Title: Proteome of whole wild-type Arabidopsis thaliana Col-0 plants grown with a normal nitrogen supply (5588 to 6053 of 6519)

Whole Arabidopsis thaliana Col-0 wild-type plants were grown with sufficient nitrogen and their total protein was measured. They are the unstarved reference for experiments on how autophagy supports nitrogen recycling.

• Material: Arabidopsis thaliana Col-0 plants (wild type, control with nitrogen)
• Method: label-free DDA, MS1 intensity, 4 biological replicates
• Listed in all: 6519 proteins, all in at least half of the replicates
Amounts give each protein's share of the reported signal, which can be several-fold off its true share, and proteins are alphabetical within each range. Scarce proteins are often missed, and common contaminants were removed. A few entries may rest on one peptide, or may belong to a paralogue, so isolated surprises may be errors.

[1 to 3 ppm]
• ABC transporter A family member 2 (ABCA2)
• P-loop containing nucleoside triphosphate hydrolases superfamily protein (At1g06720)
• Uncharacterized protein At1g08160 (At1g08160)
• Peptidyl-prolyl cis-trans isomerase (At1g26550)
• Probable LRR receptor-like serine/threonine-protein kinase At1g56140 (At1g56140)
• Proline-rich receptor-like kinase, putative (DUF1421) (At3g01560)
• Transducin family protein (At4g03020)
• Cytochrome b561 and DOMON domain-containing protein At4g17280 (At4g17280)
• Spatacsin carboxy-terminus protein (At4g39420)
• Polynucleotide 5'-hydroxyl-kinase NOL9 (At5g11010)
• (thale cress) hypothetical protein (At5g55670)
• Putative pentatricopeptide repeat-containing protein At5g59900 (At5g59900)
• Probable methyltransferase PMT26 (At5g64030)
• Probable sphingolipid transporter spinster homolog 2 (At5g64500)
• Putative glutamine amidotransferase GAT1_2.1 (GAT1_2.1)
• Type II inositol polyphosphate 5-phosphatase 15 (IP5P15)
• GTPase LSG1-1 (LSG1-1)
• LysM domain-containing GPI-anchored protein 3 (LYM3)
• Mitogen-activated protein kinase 8 (MPK8)
• DNA-directed RNA polymerase II subunit 7 (NRPB7)
• Mitochondrial metalloendopeptidase OMA1 (OMA1)
• Ascorbate transporter, chloroplastic (PHT4;4)
• PRA1 family protein F3 (PRA1F3)
• Vesicle-associated protein 4-2 (PVA42)
• Ran-binding protein M homolog (RANBPM)
• Probable cysteine protease RDL5 (RDL5)
• SUMO-activating enzyme subunit 1A (SAE1A)
• Protein STRUBBELIG-RECEPTOR FAMILY 4 (SRF4)
• Protein SRG1 (SRG1)
• Synaptotagmin-5 (SYT5)
• Putative myrosinase 3 (TGG3)
• Probable ubiquitin-conjugating enzyme E2 23 (UBC23)
• UDP-glucuronic acid decarboxylase 4 (UXS4)
• 5'-3' exoribonuclease 3 (XRN3)

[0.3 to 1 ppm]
• 1-aminocyclopropane-1-carboxylate oxidase homolog 5 (2A6)
• Protein ACTIVITY OF BC1 COMPLEX KINASE 3, chloroplastic (ABC1K3)
• ABC transporter B family member 21 (ABCB21)
• ABC transporter C family member 4 (ABCC4)
• ABC transporter F family member 5 (ABCF5)
• Actin-depolymerizing factor 8 (ADF8)
• Protein AE7 (AE7)
• Probable acyl-activating enzyme 9 (AEE9)
• AFP homolog 2 (AFPH2)
• Non-classical arabinogalactan protein 30 (AGP30)
• AT-hook motif nuclear-localized protein 1 (AHL1)
• Histidine-containing phosphotransfer protein 1 (AHP1)
• AIG2-like protein D (AIG2LD)
• Phospholipid-transporting ATPase 1 (ALA1)
• ALA-interacting subunit 3 (ALIS3)
• C-terminal binding protein AN (AN)
• Aspartic proteinase A3 (APA3)
• Adenylyl-sulfate kinase 2, chloroplastic (APK2)
• Probable arabinosyltransferase ARAD1 (ARAD1)
• Probable E3 ubiquitin-protein ligase ARI8 (ARI8)
• Pentatricopeptide repeat-containing protein At1g01970 (At1g01970)
• Late embryogenesis abundant protein 3 (At1g03120)
• Protein arginine methyltransferase NDUFAF7 (At1g04900)
• Hexokinase-1 protein (At1g05205)
• Uncharacterized oxidoreductase At1g06690, chloroplastic (At1g06690)
• T6D22.13 (At1g08050)
• S-adenosyl-L-methionine-dependent methyltransferases superfamily protein (At1g08125)
• TRAF-type domain-containing protein (At1g09920)
• Flavin-containing monooxygenase FMO GS-OX-like 1 (At1g12160)
• F13K23.8 protein (At1g12830)
• (thale cress) hypothetical protein (At1g14060)
• Ribosomal L18p/L5e family protein (At1g14205)
• Mitochondrial glycoprotein family protein (At1g15870)
• B4 Raf-like protein kinase (At1g16270)
• Post-GPI attachment to proteins factor 3 (At1g16560)
• Exostosin family protein (At1g21480)
• Endoplasmic reticulum vesicle transporter protein (At1g22200)
• 5'-deoxynucleotidase (At1g26160)
• Prefoldin chaperone subunit family protein (At1g26660)
• Disease resistance protein (At1g27170)
• Uncharacterized protein At1g27385 (At1g27385)
• GYF domain-containing protein (At1g27430)
• Symplekin (At1g27595)
• GDSL esterase/lipase At1g28600 (At1g28600)
• At1g30130 (At1g30130)
• Twinkle homolog protein, chloroplastic/mitochondrial (At1g30680)
• Electron carrier/iron ion-binding protein (At1g32730)
• O-methyltransferase family protein (At1g33030)
• Leucine-rich repeat (LRR) family protein (At1g33600)
• DExH-box ATP-dependent RNA helicase DExH3 (At1g48650)
• 16S rRNA (uracil(1498)-N(3))-methyltransferase (At1g50000)
• RNA-binding S4 domain-containing protein (At1g53120)
• FAD/NAD(P)-binding oxidoreductase family protein (At1g57770)
• At1g61690 (At1g61690)
• Probable transcription factor At1g61730 (At1g61730)
• non-specific serine/threonine protein kinase (At1g66940)
• Exostosin family protein (At1g67410)
• Hypoxanthine-guanine phosphoribosyltransferase (At1g71750)
• At1g72640 (At1g72640)
• Solute carrier family 25 member 44 (At1g72820)
• Uncharacterized protein At1g73090 (At1g73090)
• Pathogenesis-related thaumatin superfamily protein (At1g73620)
• Steroid 5-alpha reductase C-terminal domain-containing protein (At1g73650)
• At1g75700 (At1g75510)
• cytosolic heme (tetrapyrrole) binding protein 3 (At1g78460)
• AT1G79070.2
• At1g80720 (At1g80720)
• Ubiquinone biosynthesis protein COQ4 homolog, mitochondrial (At2g03690)
• morphogenesis of root hair 6 (AT2G03720.2)
• AT2G04039.1
• maternal effect embryo arrest 13 (At2g14680)
• Calcium-dependent phosphotriesterase superfamily protein (At2g16760)
• NAD(P)-binding Rossmann-fold superfamily protein (At2g17845)
• Pentatricopeptide repeat-containing protein At2g18940, chloroplastic (At2g18940)
• PEARLI 4 protein (At2g20960)
• Marker for oxidative stress response protein (At2g21640)
• Expressed protein (At2g24290)
• Uncharacterized protein (At2g25605)
• tRNA methyltransferase 140a (At2g26200)
• Pathogenesis-related thaumatin superfamily protein (At2g28790)
• Outer envelope membrane protein 7 (At2g34585)
• Uncharacterized protein (At2g35736)
• Glucose-induced degradation-like protein (At2g37680)
• At2g40980 (At2g40980)
• Ankyrin repeat family protein (At2g44090)
• Calcium/calcium/calmodulin-dependent Serine/Threonine-kinase (At2g47010)
• Threonylcarbamoyl-AMP synthase (At3g01920)
• (thale cress) hypothetical protein (At3g03610)
• Germin-like protein subfamily 1 member 7 (At3g05950)
• LIMR family protein At3g08930 (At3g08930)
• BING4 C-terminal domain-containing protein (At3g10530)
• Haloacid dehalogenase-like hydrolase (HAD) superfamily protein (At3g10970)
• F-box protein At3g12350 (At3g12350)
• RNA binding (RRM/RBD/RNP motifs) family protein (At3g12640)
• Nucleolar protein 56 (At3g12860)
• HemK methyltransferase (At3g13440)
• Probable protein phosphatase 2C 39 (At3g15260)
• Uncharacterized protein (At3g15351)
• DNA-directed RNA polymerase subunit beta (At3g16200)
• ARM repeat superfamily protein (At3g17340)
• cytochrome P450, family 705, subfamily A, polypeptide 21 (At3g20120)
• Probable mitochondrial adenine nucleotide transporter BTL1 (At3g20240)
• mRNA cap guanine-N(7) methyltransferase 1 (At3g20650)
• (thale cress) hypothetical protein (At3g20680)
• DUF7081 domain-containing protein (At3g22520)
• IMMUNOREGULATORY RNA-BINDING PROTEIN (At3g23900)
• Peroxisomal membrane 22 kDa (Mpv17/PMP22) family protein (At3g24570)
• dCTP pyrophosphatase 1 (At3g25400)
• terpene synthase-like sequence-1,8-cineole (AT3G25830.1)
• AT3G26440 protein (At3g26440)
• At3g27230 (At3g27230)
• Uncharacterized membrane protein At3g27390 (At3g27390)
• UPF0496 protein At3g28270 (At3g28270)
• KxDL motif protein (At3g29130)
• AT3g29240/MXO21_9 (At3g29240)
• Alpha/beta-Hydrolases superfamily protein (At3g30380)
• UPF0481 protein At3g47200 (At3g47200)
• (thale cress) hypothetical protein (At3g47610)
• Phosphatidate cytidylyltransferase, mitochondrial (At3g47630)
• Probable Ufm1-specific protease (At3g48380)
• AT3g50560/T20E23_160 (At3g50560)
• GDSL esterase/lipase At3g53100 (At3g53100)
• Uncharacterized protein (At3g59490)
• Rhodanese/Cell cycle control phosphatase superfamily protein (At3g59780)
• small monomeric GTPase (At3g62560)
• Putative 3'(2'),5'-bisphosphate nucleotidase, mitochondrial (At4g05090)
• embryo sac development arrest 35, BICELLULAR POLLEN 1 (AT4G05440.1)
• Mannose-P-dolichol utilization defect 1 protein homolog 2 (At4g07390)
• Glutaredoxin-like protein (At4g08280)
• AT4G08810.1
• Thioredoxin superfamily protein (At4g12170)
• Uncharacterized protein At4g14200 (At4g14200)
• protein-synthesizing GTPase (At4g18330)
• Probable 3-hydroxyisobutyrate dehydrogenase, mitochondrial (At4g20930)
• DOUBLE HYBRID PROLINE-RICH PROTEIN 1 (At4g22470)
• AT4g26130/F20B18_240 (At4g26130)
• DDRGK domain-containing protein 1 (At4g27120)
• Probable protein phosphatase 2C 58 (At4g28400)
• (thale cress) hypothetical protein (At4g28703)
• Phosphorylase superfamily protein (At4g28940)
• Probable sugar phosphate/phosphate translocator At4g32390 (At4g32390)
• Alpha/beta-Hydrolases superfamily protein (At4g33180)
• Signal transducer, putative (DUF3550/UPF0682) (At4g40050)
• At5g01670 (At5g01670)
• (thale cress) hypothetical protein (At5g04550)
• AT5G05960 protein (At5g05960)
• Uncharacterized protein (At5g08400)
• (thale cress) hypothetical protein (At5g09270)
• Super Killer 7, Hsp70 subfamily B Suppressor 1 (At5g10630)
• Chloroplast MraW-Like (At5g10910)
• Nuclear Glucose-responsive WD40 protein1, GLUCOSE HYPERSENSITIVE 40 (At5g11240)
• Surfeit locus protein 2 (SURF2) (At5g14440)
• GDSL esterase/lipase At5g14450 (At5g14450)
• Serine aminopeptidase S33 domain-containing protein (At5g16120)
• EARLY FLOWERING 9 (AT5G16260.1)
• Carbon-sulfur lyase (At5g16940)
• Endoplasmic reticulum transmembrane protein (At5g17190)
• tRNA methyltransferase 8b (At5g17660)
• ADP-glucose phosphorylase (At5g18200)
• At5g18940 (At5g18940)
• AT5G19290.1
• Tudor domain protein (DUF1767) (At5g19950)
• haem-binding protein 5 (At5g20140)
• NUCLEOPORIN 82 (At5g20200)
• At5g22040 (At5g22040)
• Uncharacterized protein (At5g23510)
• AT5G24220.1
• Nuclear nucleic acid-binding protein C1D (At5g25080)
• Probable transcription factor At5g28040 (At5g28040)
• Probable S-adenosylmethionine-dependent methyltransferase At5g38100 (At5g38100)
• RNA ligase/cyclic nucleotide phosphodiesterase family protein (At5g40190)
• Beta-1,3-glucanase-like protein (At5g42720)
• AT5G43310.1
• CASP-like protein 1B1 (At5g44550)
• AT5G46870.2
• Protein Associated With Hrd1-2 (AT5G47420.1)
• AT5G48240.3
• SKU5 similar 3 (AT5G48450.1)
• GTPase?activating protein SH3-domain?binding protein like (AT5G48650.1)
• Probable RNA methyltransferase At5g51130 (At5g51130)
• RAB6-interacting golgin (At5g51840)
• Fe2OG dioxygenase domain-containing protein (At5g51880)
• PSI-INTERACTING ROOT-CELL ENRICHED 3 (At5g52420)
• AT5G54370.1
• Zinc protease PQQL-like (At5g56730)
• Rab3 GTPase-activating protein catalytic subunit (At5g58510)
• Probable NAD(P)H dehydrogenase (quinone) FQR1-like 3 (At5g58800)
• HYCCIN 2 (At5g64090)
• Protein arginine N-methyltransferase 2 (At5g65860)
• BSD domain-containing protein (At5g65910)
• armadillo repeat only 2 (AT5G66200.1)
• SKU5 similar 17 (AT5G66920.1)
• Autophagy-related protein 8g (ATG8G)
• Chaperone protein dnaJ 6 (ATJ6)
• Serine/threonine protein phosphatase 2A 57 kDa regulatory subunit B' alpha isoform (B'ALPHA)
• Serine/threonine protein phosphatase 2A 55 kDa regulatory subunit B' delta isoform (B'DELTA)
• Serine/threonine protein phosphatase 2A 59 kDa regulatory subunit B' gamma isoform (B'GAMMA)
• BAG family molecular chaperone regulator 8, chloroplastic (BAG1)
• E3 ubiquitin ligase BIG BROTHER-related (BBR)
• Branched-chain-amino-acid aminotransferase 6 (BCAT6)
• Beta-galactosidase 2 (BGAL2)
• Bifunctional dethiobiotin synthetase/7,8-diamino-pelargonic acid aminotransferase, mitochondrial (BIO3-BIO1)
• Serine/threonine-protein kinase BSK5 (BSK5)
• Zinc finger protein BRUTUS (BTS)
• bZIP transcription factor 30 (BZIP30)
• Protein CANDIDATE G-PROTEIN COUPLED RECEPTOR 7 (CAND7)
• Protein C2-DOMAIN ABA-RELATED 8 (CAR8)
• Calcineurin B-like protein 9 (CBL9)
• Cytosolic calcium-binding protein 3 (CCaP3)
• Cation-chloride cotransporter 1 (CCC1)
• Cyclin-dependent kinase C-2 (CDKC-2)
• Cellulose synthase A catalytic subunit 1 [UDP-forming] (CESA1)
• CRM-domain containing factor CFM2, chloroplastic (CFM2)
• NADPH-dependent aldehyde reductase 2, chloroplastic (ChlADR2)
• Casein kinase 1-like protein 1 (CKL1)
• Casein kinase 1-like protein 2 (CKL2)
• Cytokinin dehydrogenase 4 (CKX4)
• Chloride channel protein CLC-c (CLC-C)
• Putative chloride channel-like protein CLC-g (CLC-G)
• Putative chaperone protein ClpB2, chloroplastic (CLPB2)
• Calmodulin-like protein 12 (CML12)
• Probable calcium-binding protein CML21 (CML21)
• 2-oxoglutarate and iron-dependent oxygenase domain-containing protein CP2 (CP2)
• Calcium-dependent protein kinase 6 (CPK6)
• Cysteine-rich receptor-like protein kinase 11 (CRK11)
• Chloroplastic group IIB intron splicing facilitator CRS2-A, chloroplastic (CRS2A)
• Cellulose synthase-like protein B2 (CSLB2)
• E3 ubiquitin-protein ligase CSU1 (CSU1)
• Cytoplasmic tRNA 2-thiolation protein 2 (CTU2)
• Protein CURVATURE THYLAKOID 1D, chloroplastic (CURT1D)
• Carboxylesterase 20 (CXE20)
• Cyclin-T1-5 (CYCT1-5)
• Peptidyl-prolyl cis-trans isomerase CYP21-4 (CYP21-4)
• Cytochrome P450 81F2 (CYP81F2)
• Peptidyl-prolyl cis-trans isomerase CYP95 (CYP95)
• Cytochrome c-2 (CYTC-2)
• Glyoxysomal processing protease, glyoxysomal (DEG15)
• Derlin-2.2 (DER2.2)
• Protein DEFECTIVE IN EXINE FORMATION 1 (DEX1)
• Diacylglycerol O-acyltransferase 2 (DGAT2)
• Diacylglycerol kinase 5 (DGK5)
• Protein DUF642 L-GALACTONO-1,4-LACTONE-RESPONSIVE GENE 1 (DGR1)
• Protein DJ-1 homolog C (DJ1C)
• SART-1 family protein DOT2 (DOT2)
• Protein DETOXIFICATION 46, chloroplastic (DTX46)
• Enhanced ethylene response protein 5 (EER5)
• Probable zinc metalloprotease EGY2, chloroplastic (EGY2)
• Protein ELC (ELC)
• Elongator complex protein 4 (ELP4)
• Pentatricopeptide repeat-containing protein At3g18110, chloroplastic (EMB1270)
• Cytosolic endo-beta-N-acetylglucosaminidase 1 (ENGASE1)
• Early nodulin-like protein 8 (ENODL8)
• Expansin-A13 (EXPA13)
• Feruloyl CoA ortho-hydroxylase 1 (F6'H1)
• Ferrochelatase-1, chloroplastic/mitochondrial (FC1)
• Factor of DNA methylation 1 (FDM1)
• Fasciclin-like arabinogalactan protein 11 (FLA11)
• Dihydroneopterin aldolase 1 (FOLB1)
• Filament-like plant protein 6 (FPP6)
• ATP-dependent zinc metalloprotease FTSH 10, mitochondrial (FTSH10)
• ATP-dependent zinc metalloprotease FTSH 9, chloroplastic (FTSH9)
• Gibberellin-regulated protein 7 (GASA7)
• Polygalacturonate 4-alpha-galacturonosyltransferase (GAUT1)
• Probable tRNA N6-adenosine threonylcarbamoyltransferase, mitochondrial (GCP1)
• GDP-fucose transporter 1 (GFT1)
• Glycosylinositol phosphorylceramide mannosyl transferase 1 (GMT1)
• Golgi SNAP receptor complex member 1-2 (GOS12)
• 2,3-bisphosphoglycerate-dependent phosphoglycerate mutase 1 (gpmA1)
• Glycine-rich domain-containing protein 1 (GRDP1)
• 14-3-3-like protein GF14 iota (GRF12)
• Glycine-rich protein 3 (GRP3)
• Probable glutamate dehydrogenase 3 (GSH3)
• Glutathione S-transferase F12 (GSTF12)
• Transcription factor GTE4 (GTE4)
• WD repeat-containing protein GTS1 (GTS1)
• Phosphopantothenoylcysteine decarboxylase (HAL3A)
• 7-hydroxymethyl chlorophyll a reductase, chloroplastic (HCAR)
• Glyoxylate/hydroxypyruvate reductase HPR3 (HPR3)
• Iron-sulfur cluster co-chaperone protein HscB homolog (HSCB)
• Heat shock 70 kDa protein 5 (HSP70-5)
• Probable beta-1,4-xylosyltransferase IRX10L (IRX10L)
• Calcium-binding protein KIC (KIC)
• Kinesin-like protein KIN-13A (KIN13A)
• Kinesin-like protein KIN-14M (KIN14M)
• Kinesin-like protein KIN-14Q (KIN14Q)
• Kinesin-like protein KIN-UA (KINUA)
• L-2-hydroxyglutarate dehydrogenase, mitochondrial (L2HGDH)
• Long chain acyl-CoA synthetase 2 (LACS2)
• Probable glutamate carboxypeptidase LAMP1 (LAMP1)
• Long chain base biosynthesis protein 2b (LCB2b)
• Lycopene beta cyclase, chloroplastic (LCY1)
• Lysine-specific histone demethylase 1 homolog 1 (LDL1)
• Late embryogenesis abundant protein 29 (LEA29)
• DNA ligase 1 (LIG1)
• Lipoxygenase 6, chloroplastic (LOX6)
• Lipid phosphate phosphatase gamma (LPPG)
• Leucine-rich repeat extensin-like protein 4 (LRX4)
• Non-specific lipid transfer protein GPI-anchored 31 (LTPG31)
• F-box protein MAX2 (MAX2)
• Multiple C2 domain and transmembrane region protein 10 (MCTP10)
• Mediator of RNA polymerase II transcription subunit 11 (MED11)
• Mediator of RNA polymerase II transcription subunit 14 (MED14)
• Mediator of RNA polymerase II transcription subunit 16 (MED16)
• Mediator of RNA polymerase II transcription subunit 23 (MED23)
• Methylesterase 9 (MES9)
• Protein MITOFERRINLIKE 1, chloroplastic (MFL1)
• MAG2-interacting protein 2 (MIP2)
• MLO-like protein 12 (MLO12)
• M phase phosphoprotein 10 (MPP10)
• MA3 DOMAIN-CONTAINING TRANSLATION REGULATORY FACTOR 2 (MRF2)
• Marneral synthase (MRN1)
• Superoxide dismutase [Mn] 2, mitochondrial (MSD2)
• Peptide methionine sulfoxide reductase A3 (MSRA3)
• Monosaccharide-sensing protein 1 (MSSP1)
• Monosaccharide-sensing protein 2 (MSSP2)
• Metal tolerance protein 1 (MTP1)
• NAD(H) kinase 1 (NADK1)
• Probable amino-acid acetyltransferase NAGS1, chloroplastic (NAGS1)
• Nicotianamine synthase 3 (NAS3)
• Nucleobase-ascorbate transporter 3 (NAT3)
• Cytoplasmic tRNA 2-thiolation protein 1 (NCS6)
• Internal alternative NAD(P)H-ubiquinone oxidoreductase A1, mitochondrial (NDA1)
• Protein NEDD1 (NEDD1)
• Nicotinamidase 2 (NIC2)
• Notchless protein homolog (NLE1)
• Nuclear pore complex protein NUP205 (NUP205)
• Nuclear pore complex protein NUP62 (NUP62)
• Oil body-associated protein 1A (OBAP1A)
• Oil body-associated protein 2A (OBAP2A)
• Outer envelope pore protein 24A, chloroplastic (OEP24A)
• Oligopeptide transporter 3 (OPT3)
• Phosphatidate phosphatase PAH1 (PAH1)
• Phosphatidate phosphatase PAH2 (PAH2)
• Purple acid phosphatase 18 (PAP18)
• Probable protein S-acyltransferase 7 (PAT07)
• Patellin-6 (PATL6)
• Pentatricopeptide repeat-containing protein At3g57430, chloroplastic (PCMP-H81)
• Pyruvate decarboxylase 3 (PDC3)
• PLASMODESMATA CALLOSE-BINDING PROTEIN 4 (PDCB4)
• Protein disulfide isomerase-like 1-5 (PDIL1-5)
• Ethanolamine-phosphate cytidylyltransferase (PECT1)
• Peroxidase 54 (PER54)
• Peroxidase 68 (PER68)
• Peroxisome biogenesis protein 19-2 (PEX19-2)
• Protein PHOX4 (PHOX4)
• Inorganic phosphate transporter 2-1, chloroplastic (PHT2-1)
• Protein PIR (PIR)
• Soluble inorganic pyrophosphatase 3 (PPA3)
• PRA1 family protein F2 (PRA1F2)
• Pirin-like protein 2 (PRN2)
• Photosystem II reaction center proteins PsbY, chloroplastic (PSBY)
• Phosphatidylinositol 3,4,5-trisphosphate 3-phosphatase and protein-tyrosine-phosphatase PTEN2B (PTEN2B)
• Protein PTST homolog 3, chloroplastic (PTST)
• U-box domain-containing protein 14 (PUB14)
• Plant UBX domain-containing protein 11 (PUX11)
• Partner of Y14 and mago (PYM)
• Ras-related protein RABA1f (RABA1F)
• Transcription initiation factor IIF subunit alpha (RAP74)
• RHOMBOID-like protein 12, mitochondrial (RBL12)
• Polyadenylate-binding protein RBP47C' (RBP47C')
• Probable galactinol--sucrose galactosyltransferase 1 (RFS1)
• DEAD-box ATP-dependent RNA helicase 17 (RH17)
• DEAD-box ATP-dependent RNA helicase 42 (RH42)
• Putative DEAD-box ATP-dependent RNA helicase 43 (RH43)
• DEAD-box ATP-dependent RNA helicase 7 (RH7)
• DEAD-box ATP-dependent RNA helicase 9, mitochondrial (RH9)
• Protein ROOT INITIATION DEFECTIVE 3 (RID3)
• tRNA ligase 1 (RNL)
• DNA-directed RNA polymerase 1, mitochondrial (RPOT1)
• Small ribosomal subunit protein eS26z (RPS26B)
• Exosome complex component RRP45B (RRP45B)
• Senescence-associated carboxylesterase 101 (SAG101)
• Probable 3'(2'),5'-bisphosphate nucleotidase 4 (SAL4)
• Subtilisin-like protease SBT3.13 (SBT3.13)
• Serine/arginine-rich SC35-like splicing factor SCL30A (SCL30A)
• Serine carboxypeptidase-like 20 (SCPL20)
• Serine carboxypeptidase-like 4 (SCPL4)
• Small RNA degrading nuclease 3 (SDN3)
• Protein translocase subunit SECA2, chloroplastic (SECA2)
• Preprotein translocase subunit SECE1 (SECE1)
• Splicing factor-like protein 1 (SF1)
• Aquaporin SIP1-1 (SIP1-1)
• Tetratricopeptide repeat protein SKI3 (SKI3)
• F-box protein SKIP17 (SKIP17)
• Protein SEEDLING LETHAL 1, chloroplastic (SL1)
• GCN5-related N-acetyltransferase 1, chloroplastic (SNAT2)
• Paired amphipathic helix protein Sin3-like 3 (SNL3)
• Sorting nexin 2B (SNX2B)
• Inactive exonuclease DIS3L2 (SOV)
• SPX domain-containing protein 2 (SPX2)
• BTB/POZ domain-containing protein SR1IP1 (SR1IP1)
• Protein STABILIZED1 (STA1)
• Septin and tuftelin-interacting protein 1 homolog 1 (STIPL1)
• Rhodanese-like domain-containing protein 8, chloroplastic (STR8)
• Chromatin structure-remodeling complex protein SYD (SYD)
• Syntaxin-51 (SYP51)
• Transcription factor TCP12 (TCP12)
• THO complex subunit 1 (THO1)
• THO complex subunit 6 (THO6)
• THO complex subunit 7B (THO7B)
• Protein TIC 20-v, chloroplastic (TIC20-V)
• Mitochondrial import inner membrane translocase subunit TIM22-1 (TIM22-1)
• Protein TRANSPORT INHIBITOR RESPONSE 1 (TIR1)
• Translocase of chloroplast 132, chloroplastic (TOC132)
• TOM1-like protein 5 (TOL5)
• TOM1-like protein 9 (TOL9)
• Tetraspanin-20 (TOM2AH1)
• Microtubule-associated protein TORTIFOLIA1 (TOR1)
• Terpenoid synthase 9 (TPS09)
• Ubiquitin carboxyl-terminal hydrolase 23 (UBP23)
• Ubiquitin carboxyl-terminal hydrolase 24 (UBP24)
• Ubiquitin carboxyl-terminal hydrolase 26 (UBP26)
• Ubiquitin carboxyl-terminal hydrolase 8 (UBP8)
• Ubiquitin-conjugating enzyme E2 variant 1A (UEV1A)
• Ubiquitin-conjugating enzyme E2 variant 1B (UEV1B)
• UDP-glycosyltransferase 71B5 (UGT71B5)
• UDP-glycosyltransferase 72B3 (UGT72B3)
• UDP-glycosyltransferase 72E2 (UGT72E2)
• UDP-glycosyltransferase 75B2 (UGT75B2)
• UDP-glycosyltransferase 89A2 (UGT89A2)
• Vacuolar protein sorting-associated protein 28 homolog 1 (VPS28-1)
• Vacuolar protein-sorting-associated protein 37 homolog 2 (VPS37-2)
• Vacuolar-sorting receptor 6 (VSR6)
• Vesicle transport v-SNARE 12 (VTI12)
• Protein WALLS ARE THIN 1 (WAT1)
• Cysteine protease XCP2 (XCP2)
• Protein XAP5 CIRCADIAN TIMEKEEPER (XCT)
• Myosin-5 (XI-1)
• Probable xyloglucan endotransglucosylase/hydrolase protein 16 (XTH16)
• Probable xyloglucan endotransglucosylase/hydrolase protein 29 (XTH29)
• YlmG homolog protein 1-2, chloroplastic (YLMG1-2)
• Zinc finger CCCH domain-containing protein 33 (ZFN1)